SAOUHSC_01901 – Transaldolase in Staphylococcus aureus [Q2FXE8]

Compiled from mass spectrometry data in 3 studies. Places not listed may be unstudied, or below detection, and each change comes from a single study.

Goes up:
monensin-resistant mutant 2 vs susceptible parent strain [Staphylococcus aureus USA300 JE2 strains grown in Mueller-Hinton broth]: 1.8-fold (n=2)
monensin-resistant mutant 4 vs susceptible parent strain [Staphylococcus aureus USA300 JE2 strains grown in Mueller-Hinton broth]: 1.8-fold (n=2)
3.13 µM I16 vs DMSO, exponential phase [Staphylococcus aureus NCTC 8325 cultures in exponential growth phase]: 1.6-fold (n=3)

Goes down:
A549 cell infection environment vs TSB medium [ciprofloxacin-sensitive Staphylococcus aureus (strain NCTC 8325 background)]: 1.6-fold (n=3)